**Tb927.11.10300 (hypothetical protein, conserved), Trypanosoma brucei [Tb927.11.10300:mRNA-p1]**

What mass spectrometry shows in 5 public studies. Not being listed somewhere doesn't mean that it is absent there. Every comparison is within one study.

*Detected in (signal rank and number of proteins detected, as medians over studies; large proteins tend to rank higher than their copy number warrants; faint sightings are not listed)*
  bloodstream form; no. 1700 of 3900 (1 study)
  cultured cells; no. 2100 of 3700 (3 studies, 1300 to 2300)

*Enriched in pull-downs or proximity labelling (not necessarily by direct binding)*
  eYFP-MVP1 pull-down vs untagged parental control, Brij-36 low salt [anti-GFP pull-downs from procyclic-form Trypanosoma brucei brucei cells]: 2.2-fold (n=3)